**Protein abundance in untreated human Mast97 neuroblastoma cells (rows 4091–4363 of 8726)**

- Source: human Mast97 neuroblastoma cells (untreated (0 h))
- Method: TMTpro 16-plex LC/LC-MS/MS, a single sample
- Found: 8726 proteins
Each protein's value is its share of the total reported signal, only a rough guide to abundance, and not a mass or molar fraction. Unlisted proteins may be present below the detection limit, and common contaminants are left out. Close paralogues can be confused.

| rank | gene | protein id | protein | abundance (ppm) |
| --- | --- | --- | --- | --- |
| 4091 | PYM1 | Q9BRP8 | Partner of Y14 and mago | 26 |
| 4092 | KAT8 | Q9H7Z6 | Histone acetyltransferase KAT8 | 26 |
| 4093 | LAMP1 | P11279 | Lysosome-associated membrane glycoprotein 1 | 26 |
| 4094 | ETHE1 | O95571 | Persulfide dioxygenase ETHE1, mitochondrial | 26 |
| 4095 | ELL | P55199 | RNA polymerase II elongation factor ELL | 26 |
| 4096 | ALDH1L2 | Q3SY69 | Mitochondrial 10-formyltetrahydrofolate dehydrogenase | 26 |
| 4097 | DNA2 | P51530 | DNA replication ATP-dependent helicase/nuclease DNA2 | 26 |
| 4098 | GMPPA | Q96IJ6 | Mannose-1-phosphate guanylyltransferase regulatory subunit alpha | 26 |
| 4099 | PNPLA8 | Q9NP80 | Calcium-independent phospholipase A2-gamma | 26 |
| 4100 | RPP38 | P78345 | Ribonuclease P protein subunit p38 | 26 |
| 4101 | REEP4 | Q9H6H4 | Receptor expression-enhancing protein 4 | 26 |
| 4102 | CNOT2 | Q9NZN8 | CCR4-NOT transcription complex subunit 2 | 26 |
| 4103 | METTL2B | Q6P1Q9 | tRNA N(3)-cytidine methyltransferase METTL2B | 26 |
| 4104 | MORC3 | Q14149 | MORC family CW-type zinc finger protein 3 | 26 |
| 4105 | IFT70A | Q86WT1 | Intraflagellar transport protein 70A | 26 |
| 4106 | APBB1 | O00213 | Amyloid beta precursor protein binding family B member 1 | 26 |
| 4107 | ALS2 | Q96Q42 | Alsin | 26 |
| 4108 | KLHL9 | Q9P2J3 | Kelch-like protein 9 | 26 |
| 4109 | ADAM10 | O14672 | Disintegrin and metalloproteinase domain-containing protein 10 | 26 |
| 4110 | YY1AP1 | Q9H869 | YY1-associated protein 1 | 26 |
| 4111 | MAPK8IP1 | Q9UQF2 | C-Jun-amino-terminal kinase-interacting protein 1 | 26 |
| 4112 | ANTXR1 | Q9H6X2 | Anthrax toxin receptor 1 | 26 |
| 4113 | TP53BP2 | Q13625 | Apoptosis-stimulating of p53 protein 2 | 26 |
| 4114 | B7Z2B0 | B7Z2B0 | Calcium/calmodulin-dependent protein kinase | 26 |
| 4115 | EIF4E2 | O60573 | Eukaryotic translation initiation factor 4E type 2 | 26 |
| 4116 | PHKA1 | P46020 | Phosphorylase b kinase regulatory subunit alpha, skeletal muscle isoform | 26 |
| 4117 | Q9P0B4 | Q9P0B4 | HSPC267 | 26 |
| 4118 | ZBTB21 | Q9ULJ3 | Zinc finger and BTB domain-containing protein 21 | 26 |
| 4119 | STXBP3 | O00186 | Syntaxin-binding protein 3 | 26 |
| 4120 | SLC7A2 | P52569 | Cationic amino acid transporter 2 | 26 |
| 4121 | CIC | I3L2J0 | Protein capicua homolog | 26 |
| 4122 | ANAPC5 | Q9UJX4 | Anaphase-promoting complex subunit 5 | 26 |
| 4123 | TEX264 | Q9Y6I9 | Testis-expressed protein 264 | 26 |
| 4124 | CXXC1 | Q9P0U4 | CXXC-type zinc finger protein 1 | 26 |
| 4125 | DCTN4 | Q9UJW0 | Dynactin subunit 4 | 26 |
| 4126 | RPS6KA2 | Q15349 | Ribosomal protein S6 kinase alpha-2 | 26 |
| 4127 | KIAA2013 | Q8IYS2 | Uncharacterized protein KIAA2013 | 26 |
| 4128 | ELMO1 | Q92556 | Engulfment and cell motility protein 1 | 26 |
| 4129 | BRWD3 | Q6RI45 | Bromodomain and WD repeat-containing protein 3 | 26 |
| 4130 | POLGARF | A0A3B3IS91 | POLG alternative reading frame | 26 |
| 4131 | DDX11L8 | A8MPP1 | Putative ATP-dependent DNA helicase DDX11-like protein 8 | 26 |
| 4132 | MAP3K7 | O43318 | Mitogen-activated protein kinase kinase kinase 7 | 26 |
| 4133 | TCEAL4 | Q96EI5 | Transcription elongation factor A protein-like 4 | 26 |
| 4134 | C11orf68 | Q9H3H3 | UPF0696 protein C11orf68 | 26 |
| 4135 | OSBPL6 | Q9BZF3 | Oxysterol-binding protein-related protein 6 | 26 |
| 4136 | PLCB3 | Q01970 | 1-phosphatidylinositol 4,5-bisphosphate phosphodiesterase beta-3 | 26 |
| 4137 | POLE | Q07864 | DNA polymerase epsilon catalytic subunit A | 26 |
| 4138 | TIMM13 | Q9Y5L4 | Mitochondrial import inner membrane translocase subunit Tim13 | 26 |
| 4139 | YIPF5 | Q969M3 | Protein YIPF5 | 26 |
| 4140 | EXTL2 | Q9UBQ6 | Exostosin-like 2 | 26 |
| 4141 | PFDN4 | Q9NQP4 | Prefoldin subunit 4 | 26 |
| 4142 | SEZ6L2 | X5D9C2 | Seizure related 6-like protein 2 isoform G | 26 |
| 4143 | NMT1 | P30419 | Glycylpeptide N-tetradecanoyltransferase 1 | 26 |
| 4144 | DMAP1 | Q9NPF5 | DNA methyltransferase 1-associated protein 1 | 26 |
| 4145 | KCNQ5 | Q9NR82 | Potassium voltage-gated channel subfamily KQT member 5 | 26 |
| 4146 | HEXIM1 | O94992 | Protein HEXIM1 | 26 |
| 4147 | TAF9B | Q9HBM6 | Transcription initiation factor TFIID subunit 9B | 26 |
| 4148 | TSC22D1 | Q15714 | TSC22 domain family protein 1 | 26 |
| 4149 | NRAS | P01111 | GTPase NRas | 26 |
| 4150 | SUOX | P51687 | Sulfite oxidase, mitochondrial | 26 |
| 4151 | PTRH2 | Q9Y3E5 | Peptidyl-tRNA hydrolase 2, mitochondrial | 26 |
| 4152 | COMMD2 | Q86X83 | COMM domain-containing protein 2 | 26 |
| 4153 | TRIP11 | Q15643 | Thyroid receptor-interacting protein 11 | 26 |
| 4154 | NAA35 | Q5VZE5 | N-alpha-acetyltransferase 35, NatC auxiliary subunit | 26 |
| 4155 | TFB2M | Q9H5Q4 | Dimethyladenosine transferase 2, mitochondrial | 26 |
| 4156 | DYNC2H1 | Q8NCM8 | Cytoplasmic dynein 2 heavy chain 1 | 26 |
| 4157 | GINS4 | Q9BRT9 | DNA replication complex GINS protein SLD5 | 26 |
| 4158 | SCARB1 | Q8WTV0 | Scavenger receptor class B member 1 | 26 |
| 4159 | LAMTOR2 | Q9Y2Q5 | Ragulator complex protein LAMTOR2 | 26 |
| 4160 | NOSIP | Q9Y314 | Nitric oxide synthase-interacting protein | 26 |
| 4161 | RIPK2 | O43353 | Receptor-interacting serine/threonine-protein kinase 2 | 26 |
| 4162 | CD44 | P16070 | CD44 antigen | 26 |
| 4163 | ANKRD52 | Q8NB46 | Serine/threonine-protein phosphatase 6 regulatory ankyrin repeat subunit C | 26 |
| 4164 | ACAA1 | P09110 | 3-ketoacyl-CoA thiolase, peroxisomal | 26 |
| 4165 | ERBB4 | Q15303 | Receptor tyrosine-protein kinase erbB-4 | 26 |
| 4166 | RDH14 | Q9HBH5 | Retinol dehydrogenase 14 | 26 |
| 4167 | TRMT2A | Q8IZ69 | tRNA (uracil-5-)-methyltransferase homolog A | 26 |
| 4168 | AKR1C3 | P42330 | Aldo-keto reductase family 1 member C3 | 26 |
| 4169 | SLMAP | Q14BN4 | Sarcolemmal membrane-associated protein | 26 |
| 4170 | hCG_1979072 | A0A024R2A3 | HCG1979072, isoform CRA_b | 26 |
| 4171 | CD99L2 | Q8TCZ2 | CD99 antigen-like protein 2 | 26 |
| 4172 | CKS2 | P33552 | Cyclin-dependent kinases regulatory subunit 2 | 26 |
| 4173 | OTUD7B | Q6GQQ9 | OTU domain-containing protein 7B | 26 |
| 4174 | ANK3 | Q12955 | Ankyrin-3 | 26 |
| 4175 | GLTP | Q9NZD2 | Glycolipid transfer protein | 26 |
| 4176 | CHD9 | Q3L8U1 | Chromodomain-helicase-DNA-binding protein 9 | 26 |
| 4177 | GALNT7 | Q86SF2 | N-acetylgalactosaminyltransferase 7 | 26 |
| 4178 | SNX7 | Q9UNH6 | Sorting nexin-7 | 26 |
| 4179 | COQ6 | Q9Y2Z9 | Ubiquinone biosynthesis monooxygenase COQ6, mitochondrial | 26 |
| 4180 | CAMKK1 | Q8N5S9 | Calcium/calmodulin-dependent protein kinase kinase 1 | 26 |
| 4181 | POLR2D | O15514 | DNA-directed RNA polymerase II subunit RPB4 | 26 |
| 4182 | CCDC167 | Q9P0B6 | Coiled-coil domain-containing protein 167 | 26 |
| 4183 | PRPF18 | Q99633 | Pre-mRNA-splicing factor 18 | 26 |
| 4184 | SRRM1 | Q8IYB3 | Serine/arginine repetitive matrix protein 1 | 26 |
| 4185 | TBC1D15 | Q8TC07 | TBC1 domain family member 15 | 26 |
| 4186 | SIPA1L3 | O60292 | Signal-induced proliferation-associated 1-like protein 3 | 26 |
| 4187 | MEX3B | Q6ZN04 | RNA-binding protein MEX3B | 26 |
| 4188 | MED12L | Q86YW9 | Mediator of RNA polymerase II transcription subunit 12-like protein | 25 |
| 4189 | ATP6V1H | Q9UI12 | V-type proton ATPase subunit H | 25 |
| 4190 | SH3BGRL3 | Q9H299 | SH3 domain-binding glutamic acid-rich-like protein 3 | 25 |
| 4191 | CETN3 | O15182 | Centrin-3 | 25 |
| 4192 | XRN1 | Q8IZH2 | 5'-3' exoribonuclease 1 | 25 |
| 4193 | SHPRH | Q149N8 | E3 ubiquitin-protein ligase SHPRH | 25 |
| 4194 | TMEM30A | Q9NV96 | Cell cycle control protein 50A | 25 |
| 4195 | PPP1R12C | Q9BZL4 | Protein phosphatase 1 regulatory subunit 12C | 25 |
| 4196 | UNC13B | A0A1B0GUS7 | Protein unc-13 homolog B | 25 |
| 4197 | GAR1 | Q9NY12 | H/ACA ribonucleoprotein complex subunit 1 | 25 |
| 4198 | IFT172 | Q9UG01 | Intraflagellar transport protein 172 homolog | 25 |
| 4199 | ECHDC1 | Q9NTX5 | Ethylmalonyl-CoA decarboxylase | 25 |
| 4200 | HSF1 | Q00613 | Heat shock factor protein 1 | 25 |
| 4201 | OBSL1 | O75147 | Obscurin-like protein 1 | 25 |
| 4202 | ZFYVE19 | Q96K21 | Abscission/NoCut checkpoint regulator | 25 |
| 4203 | SLC25A26 | Q70HW3 | Mitochondrial S-adenosylmethionine carrier protein | 25 |
| 4204 | Q8TCI4 | Q8TCI4 | cDNA FLJ23854 fis, clone LNG06315 | 25 |
| 4205 | UTP11 | Q9Y3A2 | Probable U3 small nucleolar RNA-associated protein 11 | 25 |
| 4206 | MLLT3 | P42568 | Protein AF-9 | 25 |
| 4207 | KAT6A | Q92794 | Histone acetyltransferase KAT6A | 25 |
| 4208 | TTC14 | Q96N46 | Tetratricopeptide repeat protein 14 | 25 |
| 4209 | NME7 | Q9Y5B8 | Nucleoside diphosphate kinase homolog 7 | 25 |
| 4210 | UTP25 | Q68CQ4 | U3 small nucleolar RNA-associated protein 25 homolog | 25 |
| 4211 | PNKD | Q8N490 | Probable thioesterase PNKD | 25 |
| 4212 | PKN2 | Q16513 | Serine/threonine-protein kinase N2 | 25 |
| 4213 | N4BP2 | Q86UW6 | NEDD4-binding protein 2 | 25 |
| 4214 | ISL1 | P61371 | Insulin gene enhancer protein ISL-1 | 25 |
| 4215 | B4E365 | B4E365 | cDNA FLJ56210, highly similar to Zinc phosphodiesterase ELAC protein 2 | 25 |
| 4216 | PELO | Q9BRX2 | Protein pelota homolog | 25 |
| 4217 | NSD1 | Q96L73 | Histone-lysine N-methyltransferase, H3 lysine-36 specific | 25 |
| 4218 | DYRK1A | Q13627 | Dual specificity tyrosine-phosphorylation-regulated kinase 1A | 25 |
| 4219 | SHMT1 | P34896 | Serine hydroxymethyltransferase, cytosolic | 25 |
| 4220 | SPINDOC | Q9BUA3 | Spindlin interactor and repressor of chromatin-binding protein | 25 |
| 4221 | PACSIN1 | Q9BY11 | Protein kinase C and casein kinase substrate in neurons protein 1 | 25 |
| 4222 | NRBP1 | Q9UHY1 | Nuclear receptor-binding protein | 25 |
| 4223 | ITGA2 | P17301 | Integrin alpha-2 | 25 |
| 4224 | TAF9 | Q16594 | Transcription initiation factor TFIID subunit 9 | 25 |
| 4225 | VPS16 | Q9H269 | Vacuolar protein sorting-associated protein 16 homolog | 25 |
| 4226 | WRNIP1 | Q96S55 | ATPase WRNIP1 | 25 |
| 4227 | GPC1 | P35052 | Glypican-1 | 25 |
| 4228 | SCAI | Q8N9R8 | Protein SCAI | 25 |
| 4229 | EI24 | O14681 | Etoposide-induced protein 2.4 homolog | 25 |
| 4230 | CASP7 | P55210 | Caspase-7 | 25 |
| 4231 | WDR59 | Q6PJI9 | GATOR2 complex protein WDR59 | 25 |
| 4232 | VPS13A | Q96RL7 | Intermembrane lipid transfer protein VPS13A | 25 |
| 4233 | NFASC | O94856 | Neurofascin | 25 |
| 4234 | ANKRD28 | O15084 | Serine/threonine-protein phosphatase 6 regulatory ankyrin repeat subunit A | 25 |
| 4235 | POM121 | Q96HA1 | Nuclear envelope pore membrane protein POM 121 | 25 |
| 4236 | KMT2D | O14686 | Histone-lysine N-methyltransferase 2D | 25 |
| 4237 | B3KQW3 | B3KQW3 | Glucosylceramidase | 25 |
| 4238 | GPC1_241375212_599aa | GPC1_241375212_599aa |  | 25 |
| 4239 | CLPTM1 | O96005 | Putative lipid scramblase CLPTM1 | 25 |
| 4240 | FRRS1L | Q9P0K9 | DOMON domain-containing protein FRRS1L | 25 |
| 4241 | P3H3 | Q8IVL6 | Prolyl 3-hydroxylase 3 | 25 |
| 4242 | ZNF85 | Q03923 | Zinc finger protein 85 | 25 |
| 4243 | FIBP | O43427 | Acidic fibroblast growth factor intracellular-binding protein | 25 |
| 4244 | BRIX1 | Q8TDN6 | Ribosome biogenesis protein BRX1 homolog | 25 |
| 4245 | SGPL1 | O95470 | Sphingosine-1-phosphate lyase 1 | 25 |
| 4246 | CYTH1 | Q15438 | Cytohesin-1 | 25 |
| 4247 | CLCC1 | Q96S66 | Chloride channel CLIC-like protein 1 | 25 |
| 4248 | DYNLL1 | P63167 | Dynein light chain 1, cytoplasmic | 25 |
| 4249 | BCOR-RARA | E3UVQ2 | BCL6 corepressor/retinoic acid receptor alpha fusion protein | 25 |
| 4250 | RPS6KB1 | P23443 | Ribosomal protein S6 kinase beta-1 | 25 |
| 4251 | SUPT3H | O75486 | Transcription initiation protein SPT3 homolog | 25 |
| 4252 | TTK | P33981 | Dual specificity protein kinase TTK | 25 |
| 4253 | SDE2 | Q6IQ49 | Splicing regulator SDE2 | 25 |
| 4254 | FNDC3A | Q9Y2H6 | Fibronectin type-III domain-containing protein 3A | 25 |
| 4255 | CERS6 | Q6ZMG9 | Ceramide synthase 6 | 25 |
| 4256 | SYNM | O15061 | Synemin | 25 |
| 4257 | SURF4 | O15260 | Surfeit locus protein 4 | 25 |
| 4258 | USP48 | Q86UV5 | Ubiquitin carboxyl-terminal hydrolase 48 | 25 |
| 4259 | TSPYL5 | Q86VY4 | Testis-specific Y-encoded-like protein 5 | 25 |
| 4260 | BCOR | Q6W2J9 | BCL-6 corepressor | 25 |
| 4261 | NDUFA10 | O95299 | NADH dehydrogenase [ubiquinone] 1 alpha subcomplex subunit 10, mitochondrial | 25 |
| 4262 | COL7A1 | Q02388 | Collagen alpha-1(VII) chain | 25 |
| 4263 | SHROOM2 | Q13796 | Protein Shroom2 | 25 |
| 4264 | CABLES1 | Q8TDN4 | CDK5 and ABL1 enzyme substrate 1 | 25 |
| 4265 | GADD45GIP1 | Q8TAE8 | Large ribosomal subunit protein mL64 | 25 |
| 4266 | ASPSCR1 | Q9BZE9 | Tether containing UBX domain for GLUT4 | 25 |
| 4267 | TOMM7 | Q9P0U1 | Mitochondrial import receptor subunit TOM7 homolog | 25 |
| 4268 | SRCIN1 | Q9C0H9 | SRC kinase signaling inhibitor 1 | 25 |
| 4269 | NDUFAF3 | Q9BU61 | NADH dehydrogenase [ubiquinone] 1 alpha subcomplex assembly factor 3 | 25 |
| 4270 | FBXO7 | Q9Y3I1 | F-box only protein 7 | 25 |
| 4271 | GIPC1 | O14908 | PDZ domain-containing protein GIPC1 | 25 |
| 4272 | EXOSC5 | Q9NQT4 | Exosome complex component RRP46 | 25 |
| 4273 | CHD2 | O14647 | Chromodomain-helicase-DNA-binding protein 2 | 25 |
| 4274 | TCF20 | Q9UGU0 | Transcription factor 20 | 25 |
| 4275 | YEATS4 | O95619 | YEATS domain-containing protein 4 | 25 |
| 4276 | IVNS1ABP | Q9Y6Y0 | Influenza virus NS1A-binding protein | 24 |
| 4277 | APLP2 | Q06481 | Amyloid beta precursor like protein 2 | 24 |
| 4278 | KIFAP3 | Q92845 | Kinesin-associated protein 3 | 24 |
| 4279 | NOL4 | O94818 | Nucleolar protein 4 | 24 |
| 4280 | PENK | P01210 | Proenkephalin-A | 24 |
| 4281 | MRPS12 | O15235 | Small ribosomal subunit protein uS12m | 24 |
| 4282 | BCL9 | O00512 | B-cell CLL/lymphoma 9 protein | 24 |
| 4283 | UNK | Q9C0B0 | RING finger protein unkempt homolog | 24 |
| 4284 | LZIC | Q8WZA0 | Protein LZIC | 24 |
| 4285 | EML6 | Q6ZMW3 | Echinoderm microtubule-associated protein-like 6 | 24 |
| 4286 | NANS | Q9NR45 | N-acetylneuraminate-9-phosphate synthase | 24 |
| 4287 | CEP55 | Q53EZ4 | Centrosomal protein of 55 kDa | 24 |
| 4288 | KIAA1586 | Q9HCI6 | E3 SUMO-protein ligase KIAA1586 | 24 |
| 4289 | SLU7 | O95391 | Pre-mRNA-splicing factor SLU7 | 24 |
| 4290 | DHX37 | Q8IY37 | Probable ATP-dependent RNA helicase DHX37 | 24 |
| 4291 | MOSPD2 | Q8NHP6 | Motile sperm domain-containing protein 2 | 24 |
| 4292 | TOR1B | O14657 | Torsin-1B | 24 |
| 4293 | PMVK | Q15126 | Phosphomevalonate kinase | 24 |
| 4294 | CERT1 | Q9Y5P4 | Ceramide transfer protein | 24 |
| 4295 | SYNJ1 | O43426 | Synaptojanin-1 | 24 |
| 4296 | FAR1 | Q8WVX9 | Fatty acyl-CoA reductase 1 | 24 |
| 4297 | L2HGDH | Q9H9P8 | L-2-hydroxyglutarate dehydrogenase, mitochondrial | 24 |
| 4298 | KMT2B | Q9UMN6 | Histone-lysine N-methyltransferase 2B | 24 |
| 4299 | ICE1 | Q9Y2F5 | Little elongation complex subunit 1 | 24 |
| 4300 | GRAMD4 | Q6IC98 | GRAM domain-containing protein 4 | 24 |
| 4301 | RIN1 | Q13671 | Ras and Rab interactor 1 | 24 |
| 4302 | BLTP3B | A0JNW5 | Bridge-like lipid transfer protein family member 3B | 24 |
| 4303 | CISD1 | Q9NZ45 | CDGSH iron-sulfur domain-containing protein 1 | 24 |
| 4304 | NADK2 | Q4G0N4 | NAD kinase 2, mitochondrial | 24 |
| 4305 | DOCK1 | A0A096LNH6 | Dedicator of cytokinesis protein 1 | 24 |
| 4306 | CENPE | Q02224 | Centromere-associated protein E | 24 |
| 4307 | AMD1 | P17707 | S-adenosylmethionine decarboxylase proenzyme | 24 |
| 4308 | BTK | Q06187 | Tyrosine-protein kinase BTK | 24 |
| 4309 | B4DP66 | B4DP66 | cDNA FLJ60755, highly similar to Leucine zipper putative tumor suppressor 2 | 24 |
| 4310 | UBFD1 | O14562 | Ubiquitin domain-containing protein UBFD1 | 24 |
| 4311 | KANSL1 | Q7Z3B3 | KAT8 regulatory NSL complex subunit 1 | 24 |
| 4312 | USP13 | Q92995 | Ubiquitin carboxyl-terminal hydrolase 13 | 24 |
| 4313 | TMA16 | Q96EY4 | Translation machinery-associated protein 16 | 24 |
| 4314 | FGD4 | Q96M96 | FYVE, RhoGEF and PH domain-containing protein 4 | 24 |
| 4315 | DNAJC15 | Q9Y5T4 | DnaJ homolog subfamily C member 15 | 24 |
| 4316 | FTSJ1 | Q9UET6 | tRNA (cytidine(32)/guanosine(34)-2'-O)-methyltransferase | 24 |
| 4317 | GSK3A | P49840 | Glycogen synthase kinase-3 alpha | 24 |
| 4318 | BCLAF3 | A2AJT9 | BCLAF1 and THRAP3 family member 3 | 24 |
| 4319 | ZNF48 | Q96MX3 | Zinc finger protein 48 | 24 |
| 4320 | CNOT3 | O75175 | CCR4-NOT transcription complex subunit 3 | 24 |
| 4321 | TOX | O94900 | Thymocyte selection-associated high mobility group box protein TOX | 24 |
| 4322 | MICALL1 | Q8N3F8 | MICAL-like protein 1 | 24 |
| 4323 | SNX18 | Q96RF0 | Sorting nexin-18 | 24 |
| 4324 | TBK1 | Q9UHD2 | Serine/threonine-protein kinase TBK1 | 24 |
| 4325 | GTPBP10 | A4D1E9 | GTP-binding protein 10 | 24 |
| 4326 | MYO9A | B2RTY4 | Unconventional myosin-IXa | 24 |
| 4327 | PIKFYVE | Q9Y2I7 | 1-phosphatidylinositol 3-phosphate 5-kinase | 24 |
| 4328 | NUFIP1 | Q9UHK0 | FMR1-interacting protein NUFIP1 | 24 |
| 4329 | SEC23B | Q15437 | Protein transport protein Sec23B | 24 |
| 4330 | POLG | P54098 | DNA polymerase subunit gamma-1 | 24 |
| 4331 | GBA1 | P04062 | Lysosomal acid glucosylceramidase | 24 |
| 4332 | DVL1P1 | P54792 | Putative segment polarity protein dishevelled homolog DVL1P1 | 24 |
| 4333 | BLOC1S5 | Q8TDH9 | Biogenesis of lysosome-related organelles complex 1 subunit 5 | 24 |
| 4334 | RNF10 | Q8N5U6 | E3 ubiquitin-protein ligase RNF10 | 24 |
| 4335 | HDGFL3 | Q9Y3E1 | Hepatoma-derived growth factor-related protein 3 | 24 |
| 4336 | ZNF451 | Q9Y4E5 | E3 SUMO-protein ligase ZNF451 | 24 |
| 4337 | PRMT6 | Q96LA8 | Protein arginine N-methyltransferase 6 | 24 |
| 4338 | ANAPC1 | Q9H1A4 | Anaphase-promoting complex subunit 1 | 24 |
| 4339 | LPIN1 | Q14693 | Phosphatidate phosphatase LPIN1 | 24 |
| 4340 | FASTKD5 | Q7L8L6 | FAST kinase domain-containing protein 5, mitochondrial | 24 |
| 4341 | POM121C | A8CG34 | Nuclear envelope pore membrane protein POM 121C | 24 |
| 4342 | PACC1 | Q9H813 | Proton-activated chloride channel | 24 |
| 4343 | CYTH3 | O43739 | Cytohesin-3 | 24 |
| 4344 | TMED8 | Q6PL24 | Protein TMED8 | 24 |
| 4345 | POLB | P06746 | DNA polymerase beta | 24 |
| 4346 | PTK2B | Q14289 | Protein-tyrosine kinase 2-beta | 24 |
| 4347 | COMMD7 | Q86VX2 | COMM domain-containing protein 7 | 24 |
| 4348 | ZNF724 | A8MTY0 | Zinc finger protein 724 | 24 |
| 4349 | HDAC3 | O15379 | Histone deacetylase 3 | 24 |
| 4350 | AKR7A2 | O43488 | Aflatoxin B1 aldehyde reductase member 2 | 24 |
| 4351 | MSH3 | P20585 | DNA mismatch repair protein Msh3 | 24 |
| 4352 | CENPC_68411093_781aa | CENPC_68411093_781aa |  | 24 |
| 4353 | IBA57 | Q5T440 | Iron-sulfur cluster assembly factor IBA57, mitochondrial | 24 |
| 4354 | TSC22D2 | O75157 | TSC22 domain family protein 2 | 24 |
| 4355 | UCK2 | Q9BZX2 | Uridine-cytidine kinase 2 | 24 |
| 4356 | NEURL4 | Q96JN8 | Neuralized-like protein 4 | 24 |
| 4357 | ANKRD13A | Q8IZ07 | Ankyrin repeat domain-containing protein 13A | 24 |
| 4358 | DUSP11 | O75319 | RNA/RNP complex-1-interacting phosphatase | 24 |
| 4359 | COG3 | Q96JB2 | Conserved oligomeric Golgi complex subunit 3 | 24 |
| 4360 | DNAH17 | Q9UFH2 | Dynein axonemal heavy chain 17 | 24 |
| 4361 | GALK2 | Q01415 | N-acetylgalactosamine kinase | 24 |
| 4362 | GLRX5 | Q86SX6 | Glutaredoxin-related protein 5, mitochondrial | 24 |
| 4363 | IL17RA | Q96F46 | Interleukin-17 receptor A | 24 |